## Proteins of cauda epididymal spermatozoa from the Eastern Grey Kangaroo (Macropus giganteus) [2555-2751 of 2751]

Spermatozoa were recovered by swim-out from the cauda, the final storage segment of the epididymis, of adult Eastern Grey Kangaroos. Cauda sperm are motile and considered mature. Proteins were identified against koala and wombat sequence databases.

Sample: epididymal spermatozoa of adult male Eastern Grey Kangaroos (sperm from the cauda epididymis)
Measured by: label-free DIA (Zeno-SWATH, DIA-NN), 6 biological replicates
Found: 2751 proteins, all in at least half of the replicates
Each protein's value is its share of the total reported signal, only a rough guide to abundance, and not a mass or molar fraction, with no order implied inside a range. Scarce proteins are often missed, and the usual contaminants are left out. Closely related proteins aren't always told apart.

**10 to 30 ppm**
E3 ubiquitin-protein ligase RNF170 (A0A4X2JMW5) from Vombatus ursinus
Hypoxanthine phosphoribosyltransferase (A0A4X2LY21) from Vombatus ursinus
Acyl-coenzyme A thioesterase 11 (ACOT11) from Vombatus ursinus
Malonate--CoA ligase ACSF3, mitochondrial (ACSF3) from Phascolarctos cinereus
1-acyl-sn-glycerol-3-phosphate acyltransferase (AGPAT1) from Vombatus ursinus
Ankyrin repeat domain 28 (ANKRD28) from Vombatus ursinus
AP-3 complex subunit beta (AP3B1) from Vombatus ursinus
Argininosuccinate lyase (ASL) from Vombatus ursinus
Vacuolar proton pump subunit B (ATP6V1B1) from Vombatus ursinus
N-acetyllactosamine synthase (B4GALT1) from Vombatus ursinus
Bridging integrator 2 (BIN2) from Phascolarctos cinereus
B-box and SPRY domain containing (BSPRY) from Vombatus ursinus
Mitotic checkpoint protein BUB3 (BUB3) from Phascolarctos cinereus
Calcyclin-binding protein (CACYBP) from Vombatus ursinus
Cell cycle associated protein 1 (CAPRIN1) from Vombatus ursinus
PAT complex subunit CCDC47 (CCDC47) from Vombatus ursinus
Claudin (CLDN8) from Phascolarctos cinereus
Clathrin light chain (CLTB) from Vombatus ursinus
Conserved oligomeric Golgi complex subunit 1 (COG1) from Phascolarctos cinereus
Conserved oligomeric Golgi complex subunit 4 (COG4) from Phascolarctos cinereus
Collagen alpha-3(VI) chain (COL6A3) from Phascolarctos cinereus
Cleavage and polyadenylation specificity factor subunit 7 (CPSF7) from Vombatus ursinus
Carnitine O-acetyltransferase (CRAT) from Phascolarctos cinereus
m7GpppX diphosphatase (DCPS) from Vombatus ursinus
Desmin (DES) from Phascolarctos cinereus
Diacylglycerol kinase (DGKE) from Phascolarctos cinereus
Deoxyuridine 5'-triphosphate nucleotidohydrolase (DUT) from Phascolarctos cinereus
Dymeclin (DYM) from Vombatus ursinus
Translation initiation factor eIF2B subunit epsilon (EIF2B5) from Vombatus ursinus
LOW QUALITY PROTEIN: epidermal growth factor receptor substrate 15 (EPS15) from Phascolarctos cinereus
FAS-associated factor 2 (FAF2) from Vombatus ursinus
Family with sequence similarity 91 member A1 (FAM91A1) from Vombatus ursinus
Fatty acyl-CoA reductase (FAR1) from Vombatus ursinus
Fibronectin (FN1) from Phascolarctos cinereus
RNA-binding protein FXR1 (FXR1) from Vombatus ursinus
Lysosomal alpha-glucosidase (GAA) from Vombatus ursinus
Gamma-aminobutyric acid receptor-associated protein-like 2 (GABARAPL2) from Phascolarctos cinereus
UDP-glucose 4-epimerase (GALE) from Vombatus ursinus
Glutamate--cysteine ligase (GCLC) from Vombatus ursinus
GID complex subunit 8 homolog (GID8) from Vombatus ursinus
G protein subunit beta 4 (GNB4) from Vombatus ursinus
Golgi phosphoprotein 3 (GOLPH3) from Vombatus ursinus
Very-long-chain (3R)-3-hydroxyacyl-CoA dehydratase (HACD2) from Phascolarctos cinereus
Histidine-rich glycoprotein (HRG) from Vombatus ursinus
Scaffold protein ILK (ILK) from Vombatus ursinus
Importin 7 (IPO7) from Vombatus ursinus
Interferon regulatory factor 6 (IRF6) from Vombatus ursinus
DNA ligase (LIG3) from Phascolarctos cinereus
LMBR1 domain-containing protein 2 isoform X1 (LMBRD2) from Phascolarctos cinereus
Integrator complex subunit 6-like (LOC110196568) from Phascolarctos cinereus
Ceruloplasmin (LOC110204790) from Phascolarctos cinereus
Ribonuclease pancreatic-like (LOC110206587) from Phascolarctos cinereus
Leucine-rich repeat-containing protein 14-like isoform X1 (LOC110214099) from Phascolarctos cinereus
Aldehyde dehydrogenase (LOC114043137) from Vombatus ursinus
Anoctamin (LOC114050521) from Vombatus ursinus
U6 snRNA-associated Sm-like protein LSm3 (LSM3) from Vombatus ursinus
Terpene cyclase/mutase family member (LSS) from Phascolarctos cinereus
alpha-1,2-Mannosidase (MAN1B1) from Vombatus ursinus
Alpha-mannosidase (MAN2A1) from Vombatus ursinus
Methionine aminopeptidase (METAP1) from Vombatus ursinus
Mitofusin 2 (MFN2) from Vombatus ursinus
Alpha-1,6-mannosyl-glycoprotein 2-beta-N-acetylglucosaminyltransferase (MGAT2) from Phascolarctos cinereus
Molybdenum cofactor biosynthesis protein 1 (MOCS1) from Phascolarctos cinereus
Ribosome-recycling factor, mitochondrial (MRRF) from Phascolarctos cinereus
Neutral cholesterol ester hydrolase 1 (NCEH1) from Phascolarctos cinereus
Nck-associated protein 1 (NCKAP1) from Vombatus ursinus
H/ACA ribonucleoprotein complex subunit 2 (NHP2) from Vombatus ursinus
5'-nucleotidase domain-containing protein 1 (NT5DC1) from Phascolarctos cinereus
Osteoclast-stimulating factor 1 (OSTF1) from Vombatus ursinus
OXA1L mitochondrial inner membrane protein (OXA1L) from Vombatus ursinus
Astrocytic phosphoprotein PEA-15 (PEA15) from Vombatus ursinus
Protein pelota homolog (PELO) from Vombatus ursinus
Phosphoglucomutase-like protein 5 (PGM5) from Phascolarctos cinereus
GPI-anchor transamidase (PIGK) from Vombatus ursinus
LOW QUALITY PROTEIN: perilipin-4 (PLIN4) from Phascolarctos cinereus
Protein O-glucosyltransferase 1 isoform X1 (POGLUT1) from Phascolarctos cinereus
DNA-directed RNA polymerase II subunit RPB3 (POLR2C) from Vombatus ursinus
Protein-serine O-palmitoleoyltransferase porcupine (PORCN) from Vombatus ursinus
Protein phosphatase 1G (PPM1G) from Vombatus ursinus
Protein kinase C delta type (PRKCD) from Phascolarctos cinereus
Proteasome inhibitor PI31 subunit (PSMF1) from Phascolarctos cinereus
Protein tyrosine phosphatase 4A2 (PTP4A2) from Vombatus ursinus
Purine rich element binding protein B (PURB) from Vombatus ursinus
Ras-related protein Rab-13 (RAB13) from Phascolarctos cinereus
Geranylgeranyl transferase type-2 subunit beta (RABGGTB) from Phascolarctos cinereus
Reticulocalbin-2 (RCN2) from Vombatus ursinus
RalBP1-associated Eps domain-containing protein 2 isoform X1 (REPS2) from Phascolarctos cinereus
Large ribosomal subunit protein eL38 (RPL38) from Phascolarctos cinereus
Sarcosine dehydrogenase, mitochondrial (SARDH) from Phascolarctos cinereus
N-terminal kinase-like protein (SCYL1) from Vombatus ursinus
Succinate dehydrogenase [ubiquinone] cytochrome b small subunit (SDHD) from Vombatus ursinus
Septin 9 (SEPTIN9) from Vombatus ursinus
Splicing factor 3A subunit 1 (SF3A1) from Vombatus ursinus
Splicing factor 3a subunit 3 (SF3A3) from Vombatus ursinus
Sorting nexin-3 (SNX3) from Vombatus ursinus
Serine palmitoyltransferase 1 (SPTLC1) from Phascolarctos cinereus
serine C-palmitoyltransferase (SPTLC2) from Vombatus ursinus
Serine/arginine-rich splicing factor 9 (SRSF9) from Phascolarctos cinereus
TAR DNA-binding protein 43 (TARDBP) from Vombatus ursinus
Metalloproteinase inhibitor 2 (TIMP2) from Vombatus ursinus
Transketolase (TKTL1) from Phascolarctos cinereus
Transketolase (TKTL2) from Vombatus ursinus
Transmembrane protein 214 (TMEM214) from Vombatus ursinus
Transmembrane protein 67 (TMEM67) from Vombatus ursinus
Torsin (TOR1A) from Vombatus ursinus
Torsin-3A (TOR3A) from Vombatus ursinus
EARP and GARP complex-interacting protein 1 (TSSC1) from Phascolarctos cinereus
Tubulin beta chain (TUBB3) from Vombatus ursinus
UDP-N-acetylglucosamine pyrophosphorylase 1 like 1 (UAP1L1) from Vombatus ursinus
Nucleolar transcription factor 1 (UBTF) from Vombatus ursinus
Regulator of nonsense transcripts 1 (UPF1) from Vombatus ursinus
WW domain-binding protein 2 (WBP2) from Phascolarctos cinereus
WD repeat and FYVE domain-containing protein 1 (WDFY1) from Phascolarctos cinereus
Xylulose kinase (XYLB) from Phascolarctos cinereus

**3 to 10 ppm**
Protein phosphatase inhibitor 2 (A0A4X2JV90) from Vombatus ursinus
ATP-binding cassette sub-family F member 1 (ABCF1) from Vombatus ursinus
Active breakpoint cluster region-related protein (ABR) from Vombatus ursinus
Acyl-coenzyme A thioesterase 8 (ACOT8) from Vombatus ursinus
Activator of 90 kDa heat shock protein ATPase homolog 1 (AHSA1) from Vombatus ursinus
ARF interacting protein 2 (ARFIP2) from Vombatus ursinus
Rho GDP dissociation inhibitor beta (ARHGDIB) from Vombatus ursinus
BRCA1 associated ATM activator 1 (BRAT1) from Vombatus ursinus
Caldesmon 1 (CALD1) from Vombatus ursinus
Cell division cycle and apoptosis regulator protein 1 (CCAR1) from Phascolarctos cinereus
Chromodomain-helicase-DNA-binding protein 4 (CHD4) from Vombatus ursinus
Charged multivesicular body protein 2B (CHMP2B) from Vombatus ursinus
CLPTM1 regulator of GABA type A receptor forward trafficking (CLPTM1) from Vombatus ursinus
Carboxypeptidase D (CPD) from Vombatus ursinus
Serine/threonine-protein kinase DCLK1 (DCLK1) from Phascolarctos cinereus
DDRGK domain-containing protein 1 (DDRGK1) from Vombatus ursinus
ATP-dependent RNA helicase DHX29 (DHX29) from Phascolarctos cinereus
Disco interacting B (DIP2B) from Vombatus ursinus
Dipeptidyl peptidase 4 (DPP4) from Phascolarctos cinereus
Dihydropyrimidinase-related protein 5 (DPYSL5) from Phascolarctos cinereus
Developmentally-regulated GTP-binding protein 1 (DRG1) from Vombatus ursinus
alpha-1,2-Mannosidase (EDEM2) from Vombatus ursinus
Exocyst complex component (EXOC6B) from Vombatus ursinus
Exocyst complex component 8 (EXOC8) from Phascolarctos cinereus
Junctional adhesion molecule A (F11R) from Vombatus ursinus
Farnesyl pyrophosphate synthase (FDPS) from Phascolarctos cinereus
N-acetylgalactosamine-6-sulfatase (GALNS) from Phascolarctos cinereus
Golgi-specific brefeldin A-resistance guanine nucleotide exchange factor 1 (GBF1) from Vombatus ursinus
Ribosome-releasing factor 2, mitochondrial (GFM2) from Phascolarctos cinereus
Golgin subfamily A member 2 (GOLGA2) from Phascolarctos cinereus
Glypican 4 (GPC4) from Vombatus ursinus
Heparan-alpha-glucosaminide N-acetyltransferase (HGSNAT) from Phascolarctos cinereus
Inter-alpha-trypsin inhibitor heavy chain H1 (ITIH1) from Phascolarctos cinereus
3-ketodihydrosphingosine reductase (KDSR) from Vombatus ursinus
Ragulator complex protein LAMTOR1 (LAMTOR1) from Phascolarctos cinereus
Adenylate kinase isoenzyme 1-like isoform X1 (LOC110197386) from Phascolarctos cinereus
General transcription factor IIH subunit 4 (LOC110199367) from Phascolarctos cinereus
Alpha-1,3/1,6-mannosyltransferase ALG2 (LOC114025945) from Vombatus ursinus
Cytochrome c oxidase assembly protein COX16 homolog, mitochondrial (LOC114030001) from Vombatus ursinus
Transcription elongation factor (LOC114031917) from Vombatus ursinus
Poly [ADP-ribose] polymerase (LOC114049733) from Vombatus ursinus
E3 ubiquitin-protein ligase listerin (LTN1) from Phascolarctos cinereus
Mitogen-activated protein kinase 14 (MAPK14) from Vombatus ursinus
Large ribosomal subunit protein bL17m (MRPL17) from Vombatus ursinus
Large ribosomal subunit protein uL22m (MRPL22) from Vombatus ursinus
Neudesin (NENF) from Vombatus ursinus
Tudor-interacting repair regulator protein (NUDT16L1) from Vombatus ursinus
Endoplasmic reticulum lectin (OS9) from Phascolarctos cinereus
2',5'-phosphodiesterase 12 (PDE12) from Vombatus ursinus
PDS5 cohesin associated factor B (PDS5B) from Vombatus ursinus
Phosphatidylinositol 3-kinase catalytic subunit type 3 (PIK3C3) from Vombatus ursinus
Phosphoinositide 3-kinase regulatory subunit 4 (PIK3R4) from Phascolarctos cinereus
Phosphatidylinositol 5-phosphate 4-kinase type-2 gamma (PIP4K2C) from Vombatus ursinus
DNA-directed RNA polymerase subunit beta (POLR2B) from Vombatus ursinus
Phosphoserine phosphatase (PSPH) from Phascolarctos cinereus
Small ribosomal subunit protein mS39 (PTCD3) from Vombatus ursinus
Phosphatidylserine synthase (PTDSS1) from Vombatus ursinus
Tyrosine-protein phosphatase non-receptor type 23 (PTPN23) from Phascolarctos cinereus
Ral GTPase-activating protein subunit alpha-1 isoform X8 (RALGAPA1) from Phascolarctos cinereus
Transcription factor p65 isoform X1 (RELA) from Phascolarctos cinereus
Ribosome-binding protein 1 (RRBP1) from Phascolarctos cinereus
Scaffold attachment factor B (SAFB) from Vombatus ursinus
Sarcosine dehydrogenase, mitochondrial (SARDH) from Vombatus ursinus
45 kDa calcium-binding protein (SDF4) from Vombatus ursinus
SEC24 homolog A, COPII coat complex component (SEC24A) from Vombatus ursinus
Semaphorin-3C (SEMA3C) from Phascolarctos cinereus
SWI/SNF related BAF chromatin remodeling complex subunit ATPase 2 (SMARCA2) from Vombatus ursinus
U5 small nuclear ribonucleoprotein 40 kDa protein (SNRNP40) from Vombatus ursinus
Serine/arginine-rich splicing factor 5 (SRSF5) from Phascolarctos cinereus
Succinate--CoA ligase [GDP-forming] subunit beta, mitochondrial (SUCLG2) from Vombatus ursinus
Nesprin-2 (SYNE2) from Phascolarctos cinereus
Deoxyribonuclease TATDN1 (TATDN1) from Phascolarctos cinereus
Transmembrane protein 106B (TMEM106B) from Phascolarctos cinereus
GDT1 family protein (TMEM165) from Vombatus ursinus
Tropomodulin-3 isoform X1 (TMOD3) from Phascolarctos cinereus
Mitochondrial import receptor subunit TOM34 (TOMM34) from Vombatus ursinus
Transformer-2 protein homolog beta (TRA2B) from Vombatus ursinus
Tetratricopeptide repeat protein 1 (TTC1) from Vombatus ursinus
Ubiquitin-associated protein 2-like isoform X10 (UBAP2L) from Phascolarctos cinereus
UBX domain-containing protein 11 (UBXN11) from Phascolarctos cinereus
UDP-glucose 6-dehydrogenase (UGDH) from Vombatus ursinus
Ubiquitin carboxyl-terminal hydrolase 47 (USP47) from Vombatus ursinus

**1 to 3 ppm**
Ubiquitin-like modifier-activating enzyme ATG7 (ATG7)